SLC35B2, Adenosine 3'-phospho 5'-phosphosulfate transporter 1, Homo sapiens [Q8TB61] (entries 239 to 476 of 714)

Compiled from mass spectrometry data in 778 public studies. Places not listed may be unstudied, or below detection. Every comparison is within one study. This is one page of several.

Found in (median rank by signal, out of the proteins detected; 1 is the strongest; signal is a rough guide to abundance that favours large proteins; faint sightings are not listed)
  adipose-derived stem cells — rank 1800 of 3100 (1 study)
  lung tumor — rank 2800 of 6800 (2 studies, 2100 to 3400)
  hESC-derived organoids — rank 2800 of 7200 (1 study)
  2-cell embryo — rank 2600 of 6100 (1 study)
  honeycomb cyst airway — rank 2000 of 3500 (1 study)
  kidney tubules — rank 2400 of 5000 (1 study)
  T-REx-293 cells — rank 2800 of 7100 (2 studies, 2300 to 3300)
  hTERT RPE-1 cells — rank 2800 of 7100 (3 studies, 2200 to 3200)
  HEK293T cells — rank 2800 of 7100 (16 studies, middle half 2500 to 3700)
  pericytes — rank 2700 of 6500 (1 study)
  skin fibroblasts — rank 2200 of 4400 (5 studies, 890 to 5000)
  HFFF2 cells (Homo sapiens with Human betaherpesvirus 5) — rank 2800 of 6800 (1 study)
  jejunal enterocytes — rank 2600 of 6200 (1 study)
  Panc 10.05 cells — rank 2500 of 5500 (1 study)
  PC-3 and PC-3M cells — rank 1700 of 2600 (1 study)
  podocytes — rank 1800 of 2700 (2 studies, 1700 to 1800)
  pancreatic stellate cells — rank 2200 of 4200 (1 study)
  OCI-AML3 cells — rank 2200 of 4300 (1 study)
  mesenchymal stem cells — rank 2400 of 5100 (4 studies, 830 to 3900)
  bone marrow mesenchymal stem cells — rank 2500 of 5500 (2 studies, 2000 to 3000)
  tumor — rank 2700 of 6200 (1 study)
  LGG275 astrocytoma cells — rank 2500 of 5300 (1 study)
  SNU-C5 cells — rank 3100 of 8000 (1 study)
  THP-1 macrophages — rank 2600 of 5500 (7 studies, 1500 to 3200)
  T cells — rank 2500 of 5300 (2 studies, 1800 to 3200)
  liver spheroids — rank 2700 of 5900 (1 study)
  Caco-2 cells — rank 2500 of 5200 (3 studies, 2300 to 2900)
  craniopharyngioma — rank 2100 of 3600 (1 study)
  KM12L4a cells — rank 2600 of 5600 (1 study)
  fibroblasts (Homo sapiens with Human betaherpesvirus 5) — rank 2900 of 6900 (1 study)
  SK-HEP-1 cells — rank 2100 of 3600 (1 study)
  induced pluripotent stem cells — rank 3100 of 7800 (9 studies, middle half 2500 to 3700)
  colorectal tumor — rank 3100 of 8000 (2 studies, 3100 to 3200)
  A375 cells — rank 2700 of 5900 (8 studies, middle half 2300 to 2900)
  PEO1 cells — rank 2800 of 6300 (1 study)
  A375R cells — rank 2700 of 5600 (1 study)
  glioblastoma cells — rank 2900 of 6800 (4 studies, 1700 to 4300)
  Caco-2 cells (Homo sapiens with Severe acute respiratory syndrome coronavirus 2) — rank 2600 of 5200 (3 studies, 2400 to 3000)
  Caki-1 cells — rank 2100 of 3400 (1 study)
  foreskin fibroblasts — rank 3000 of 7200 (1 study)
  thoracic aorta — rank 2900 of 6800 (1 study)
  ovarian tumor — rank 3100 of 7300 (3 studies, 1700 to 3500)
  OCI-AML2 cells — rank 2600 of 5200 (2 studies, 1800 to 3400)
  skin — rank 2600 of 5000 (2 studies, 2200 to 2900)
  A549 cells (Homo sapiens with Simian adenovirus Y25 with Severe acute respiratory syndrome coronavirus 2) — rank 2900 of 6400 (1 study)
  bone marrow mesenchymal progenitor cells — rank 2100 of 3500 (1 study)
  trophectoderm-like cells — rank 3400 of 8600 (1 study)
  H4 neuroglioma cells — rank 2100 of 3500 (1 study)
  hepatocyte-like cells — rank 2100 of 3300 (1 study)
  OECM-1 cells — rank 3000 of 6700 (1 study)
  HCT116 cells — rank 2900 of 6500 (20 studies, middle half 2200 to 3400)
  SeAx cells — rank 2200 of 3500 (1 study)
  143B cells — rank 2500 of 4500 (1 study)
  pericytes (Homo sapiens with Severe acute respiratory syndrome coronavirus 2) — rank 3000 of 6500 (1 study)
  A549-ACE2 cells (Homo sapiens with Severe acute respiratory syndrome-related coronavirus) — rank 2500 of 4800 (1 study)
  lentoid bodies — rank 3400 of 8700 (1 study)
  HEK293 cells — rank 3100 of 7000 (31 studies, middle half 1900 to 4100)
  metastatic pancreatic ductal adenocarcinoma tumor — rank 3100 of 7000 (1 study)
  coronary artery smooth muscle cells — rank 2200 of 3600 (2 studies, 2100 to 2400)
  endothelial colony forming cells — rank 3400 of 8300 (1 study)
  melanoma — rank 3200 of 7300 (3 studies, 1800 to 3600)
  coronary artery endothelial cells — rank 2600 of 4800 (1 study)
  glioblastoma primary cells — rank 2100 of 3200 (1 study)
  Huh7 cells (Homo sapiens with Severe acute respiratory syndrome coronavirus 2) — rank 3200 of 7600 (1 study)
  UM-UC-3 cells — rank 2700 of 5200 (1 study)
  gastric cancer cell lines — rank 3200 of 7500 (1 study)
  MM6 cells — rank 2900 of 5900 (1 study)
  umbilical vein endothelial cells — rank 2900 of 5900 (3 studies, 2800 to 3000)
  THP-1 cells — rank 2900 of 6000 (11 studies, middle half 1800 to 3200)
  CHME3 cells — rank 2300 of 3800 (1 study)
  iPSC-derived midbrain dopaminergic neurons — rank 3100 of 6800 (2 studies, 2800 to 3400)
  AsPC-1 cells — rank 3100 of 6700 (1 study)
  pericytes (Homo sapiens with Human immunodeficiency virus 1 with Severe acute respiratory syndrome coronavirus 2) — rank 3000 of 6500 (1 study)
  MM.1S cells — rank 2800 of 5600 (8 studies, middle half 2200 to 3200)
  HGEK-16 gingival keratinocytes (Homo sapiens with Aggregatibacter actinomycetemcomitans) — rank 2200 of 3300 (1 study)
  pluripotent stem cells — rank 2800 of 5600 (1 study)
  Jurkat cells — rank 3200 of 7100 (8 studies, middle half 3000 to 3600)
  ACHN cells — rank 2200 of 3400 (1 study)
  PSN1 cells — rank 3600 of 8900 (1 study)
  NCI-H1568 cells — rank 3200 of 7200 (1 study)
  HaCaT cells — rank 3500 of 8400 (3 studies, 2000 to 4600)
  MUTZ-3 cells — rank 2500 of 4200 (1 study)
  hepatocytes — rank 2700 of 5200 (2 studies, 2700 to 2800)
  leukemic stem/progenitor cells — rank 3400 of 7800 (1 study)
  germinal vesicle oocytes — rank 3000 of 6000 (1 study)
  dermal microvascular endothelial cells — rank 3100 of 6700 (2 studies, 2500 to 3800)
  telencephalic organoids — rank 3000 of 5900 (1 study)
  aortic smooth muscle cells — rank 2800 of 5300 (1 study)
  double-positive cells — rank 2900 of 5800 (1 study)
  KMS-34 cells — rank 2600 of 4700 (1 study)
  DKFZ-BT40 cells — rank 2900 of 5600 (1 study)
  BT-474 cells — rank 3000 of 5800 (4 studies, 1600 to 3600)
  RH36 cells — rank 2500 of 4300 (1 study)
  ovarian clear cell carcinoma cells — rank 3000 of 6100 (1 study)
  kidney cortex — rank 3000 of 6200 (1 study)
  SU.86.86 cells — rank 3500 of 7900 (1 study)
  hepatic progenitor cells — rank 2300 of 3400 (1 study)
  LM2 cells — rank 3300 of 7400 (1 study)
  peripheral blood AML blasts — rank 2900 of 5500 (1 study)
  HGEK-16 gingival keratinocytes (Homo sapiens with Aggregatibacter aphrophilus) — rank 2200 of 3300 (1 study)
  cerebral organoids — rank 3400 of 7500 (3 studies, 2800 to 3800)
  DAOY cells — rank 3000 of 5900 (2 studies, 2800 to 3200)
  NB4 cells — rank 3000 of 6000 (1 study)
  ML-2 cells — rank 3000 of 5800 (1 study)
  HCCLM3 cells — rank 3000 of 5800 (1 study)
  A-498 cells — rank 2900 of 5300 (2 studies, 2100 to 3600)
  bone marrow stromal stem cells — rank 2400 of 3700 (1 study)
  lung — rank 3400 of 7300 (4 studies, 2500 to 5700)
  neurons — rank 3000 of 5800 (1 study)
  1321N1 cells — rank 4100 of 11000 (1 study)
  pancreatic duct-like organoids — rank 2800 of 5200 (2 studies, 2400 to 3300)
  RPE1 cells — rank 2800 of 5100 (2 studies, 2300 to 3400)
  mesangial cells — rank 3300 of 6800 (1 study)
  intestinal epithelial cell monolayers — rank 2900 of 5500 (1 study)
  A549-ACE2 cells (Homo sapiens with Severe acute respiratory syndrome coronavirus 2) — rank 3000 of 5500 (2 studies, 2500 to 3400)
  AML cells — rank 3200 of 6300 (2 studies, 3100 to 3200)
  U1 cells (Homo sapiens with Human immunodeficiency virus 1) — rank 3200 of 6400 (1 study)
  HFFF-TERT fibroblasts (Homo sapiens with Human betaherpesvirus 5) — rank 3400 of 7000 (2 studies, 3000 to 3700)
  SK-MEL-147 cells — rank 3600 of 8000 (1 study)
  osteosarcoma cells — rank 3400 of 7100 (1 study)
  blood platelets — rank 2600 of 4100 (1 study)
  HMy2.C1R cells — rank 3600 of 7700 (1 study)
  U937 cells — rank 3100 of 5800 (5 studies, 2800 to 4200)
  colon mucosa — rank 2600 of 4200 (1 study)
  HepAD38 cells — rank 2700 of 4400 (1 study)
  nasal epithelium ALI culture — rank 2700 of 4300 (1 study)
  giant cell tumor of bone cells — rank 3400 of 7000 (1 study)
  OCI-Ly1 cells — rank 3700 of 7900 (1 study)
  microglia — rank 3500 of 7200 (1 study)
  breast — rank 3500 of 7300 (1 study)
  PNT1A cells — rank 3000 of 5300 (1 study)
  A549-hACE2 cells (Homo sapiens with Severe acute respiratory syndrome coronavirus 2) — rank 3400 of 6700 (1 study)
  N/TERT keratinocytes — rank 2800 of 4700 (1 study)
  A549-hACE2 cells — rank 3400 of 6700 (1 study)
  A549-ACE2 cells — rank 3000 of 5300 (2 studies, 2700 to 3400)
  Ishikawa cells — rank 3000 of 5400 (2 studies, 2100 to 3900)
  HFFF2 cells — rank 3400 of 6700 (1 study)
  HPAC cells — rank 3300 of 6100 (1 study)
  cancer cell lines — rank 3500 of 6900 (2 studies, 2300 to 4700)
  HLE-B3 cells — rank 2800 of 4600 (1 study)
  meibomian gland carcinoma cells — rank 2600 of 3800 (1 study)
  induced neurons — rank 3600 of 7600 (3 studies, 2500 to 4100)
  iPSC-derived macrophages — rank 2800 of 4500 (2 studies, 2600 to 3000)
  AC16 cells (Homo sapiens with Severe acute respiratory syndrome coronavirus 2) — rank 2800 of 4400 (1 study)
  JJN-3 cells — rank 3900 of 8400 (1 study)
  mobilized peripheral blood CD34+ cells — rank 3800 of 8300 (1 study)
  TEX cells — rank 3500 of 6800 (1 study)
  nasal epithelium ALI culture (Homo sapiens with Severe acute respiratory syndrome coronavirus 2) — rank 2800 of 4300 (1 study)
  HUVEC-CS cells — rank 3300 of 5900 (1 study)
  peripheral blood leukemia cells — rank 3200 of 5600 (3 studies, 2800 to 3500)
  NCI-H1975 cells — rank 3800 of 7900 (1 study)
  293T cells — rank 3700 of 7600 (1 study)
  PLB-985 cells — rank 3300 of 5900 (1 study)
  Capan-2 cells — rank 3000 of 4900 (1 study)
  OE33 cells — rank 3200 of 5500 (1 study)
  skin organoid epidermis — rank 3600 of 7100 (1 study)
  Flp-In 293 cells — rank 3800 of 7700 (1 study)
  GAMG cells — rank 3600 of 7000 (2 studies, 3000 to 4100)
  SK-BR-3 cells — rank 3200 of 5600 (1 study)
  neuroblastoma cells — rank 2700 of 3800 (1 study)
  MAST109 cells — rank 4000 of 8700 (1 study)
  monocyte-derived macrophages — rank 3300 of 5800 (4 studies, 2700 to 4000)
  KCNR cells — rank 4000 of 8700 (1 study)
  esophagus — rank 3400 of 5900 (2 studies, 2800 to 4000)
  HPAF-II cells — rank 3100 of 4900 (1 study)
  MDA-MB-231-LM2 cells — rank 3300 of 5600 (1 study)
  SCC13 cells — rank 2900 of 4400 (1 study)
  iPSC-derived cardioids — rank 3000 of 4600 (1 study)
  RKO cells — rank 3700 of 7100 (4 studies, 2500 to 4100)
  primary hepatocytes — rank 3200 of 5400 (2 studies, 3100 to 3400)
  jejunal mucosa — rank 3600 of 6400 (1 study)
  293T cells (Homo sapiens with Severe acute respiratory syndrome coronavirus 2) — rank 3900 of 7600 (1 study)
  OV81.2 cells — rank 3800 of 7200 (1 study)
  NCI-H929 cells — rank 4100 of 8500 (1 study)
  EOL-1 cells — rank 3400 of 5900 (1 study)
  kidney — rank 3000 of 4500 (1 study)
  HEK293 Flp-In cells — rank 4100 of 8400 (1 study)
  pleura — rank 3300 of 5500 (1 study)
  cortical organoids — rank 3200 of 4900 (1 study)
  SK-N-BE(2) cells (Homo sapiens with Human alphaherpesvirus 3) — rank 3400 of 5600 (1 study)
  KYSE-270 cells — rank 4100 of 8300 (1 study)
  BT-549 cells — rank 3500 of 5900 (4 studies, 770 to 4100)
  Ewing sarcoma xenograft tumors (Homo sapiens with Mus musculus) — rank 3400 of 5600 (1 study)
  bone marrow plasma cells — rank 3500 of 5900 (1 study)
  synovial fibroblasts — rank 3500 of 6000 (1 study)
  iPSC-derived retinal pigment epithelium — rank 4000 of 7600 (1 study)
  HaCaT cells (Homo sapiens with Human alphaherpesvirus 1) — rank 3700 of 6600 (1 study)
  PL-21 cells — rank 3500 of 5700 (1 study)
  HFFF-TERT fibroblasts (Homo sapiens with Vaccinia virus) — rank 3800 of 6900 (2 studies, 3500 to 4200)
  dermal lymphatic endothelial cells — rank 3200 of 4600 (1 study)
  liver — rank 3600 of 6000 (5 studies, 2400 to 5000)
  GSC456 glioblastoma stem cells — rank 3900 of 7000 (1 study)
  iPSC-derived neural cells — rank 4300 of 8300 (1 study)
  pancreatic neuroendocrine neoplasm — rank 3900 of 7000 (1 study)
  THP-1 cells (Homo sapiens with Semliki Forest virus) — rank 3300 of 4900 (1 study)
  iPSC-derived neurons — rank 4100 of 7500 (2 studies, 3400 to 4800)
  K029A cells — rank 3800 of 6600 (1 study)
  OVCAR-8 cells — rank 3900 of 6600 (1 study)
  fibroblasts (Homo sapiens with human cytomegalovirus) — rank 3800 of 6600 (1 study)
  embryonic stem cells — rank 4300 of 8100 (4 studies, 2900 to 5500)
  KG-1 cells — rank 3700 of 6000 (1 study)
  cultured breast cell line — rank 4000 of 6900 (1 study)
  BLM cells — rank 4200 of 7700 (1 study)
  brain organoids (Homo sapiens with Oropouche virus) — rank 3500 of 5200 (1 study)
  urothelial cells — rank 4200 of 7500 (1 study)
  SIG-M5 cells — rank 3700 of 5800 (1 study)
  A549 cells (Homo sapiens with Human adenovirus C serotype 5) — rank 3600 of 5600 (1 study)
  iPSC-derived microglia — rank 4000 of 6700 (2 studies, 3700 to 4300)
  embryoid bodies — rank 4100 of 7200 (1 study)
  soleus muscle — rank 3700 of 5800 (1 study)
  OCI-AML5 cells — rank 3700 of 5900 (1 study)
  iPSC-derived neuronal cells — rank 4300 of 7600 (1 study)
  SW1990 cells — rank 4100 of 7000 (1 study)
  T-ALL cells — rank 4300 of 7500 (1 study)
  urothelial cells (Homo sapiens with BK polyomavirus) — rank 4400 of 7500 (1 study)
  medulloblastoma tumor — rank 4700 of 8300 (1 study)
  iPSC-derived dopaminergic neurons — rank 4800 of 8800 (1 study)
  renal proximal tubular epithelial cells (Homo sapiens with BK polyomavirus) — rank 4500 of 7500 (1 study)
  NALM-6 cells — rank 4700 of 8100 (1 study)
  midbrain organoids — rank 4100 of 6300 (1 study)
  UT-7 cells — rank 4000 of 5900 (1 study)
  synovial membrane — rank 4400 of 7000 (1 study)
  medulloblastoma — rank 4600 of 7700 (2 studies)
  renal proximal tubular epithelial cells — rank 4600 of 7500 (1 study)
  colorectal cancer organoids — rank 4200 of 6300 (2 studies, 4100 to 4300)
  RC-K8 cells — rank 4700 of 7800 (1 study)
  D283 Med cells — rank 5200 of 9600 (1 study)
  head and neck squamous cell carcinoma tumor — rank 5100 of 9200 (1 study)
  SET-2 cells — rank 4100 of 5900 (1 study)
  kidney tubulointerstitium — rank 4400 of 6800 (1 study)
  iPSC-derived cardiac cells — rank 4400 of 6800 (1 study)
  GP2d cells — rank 4400 of 6700 (1 study)
  heart left ventricle — rank 4500 of 6800 (2 studies, 3800 to 5200)
  TIG-3 cells — rank 4500 of 6700 (1 study)
  choroid plexus organoids — rank 4400 of 6300 (1 study)
  fibroblasts (Homo sapiens with Murine respirovirus) — rank 5100 of 7300 (1 study)
  KBM-7 cells — rank 5200 of 7500 (1 study)
  prefrontal cortex — rank 5600 of 8500 (1 study)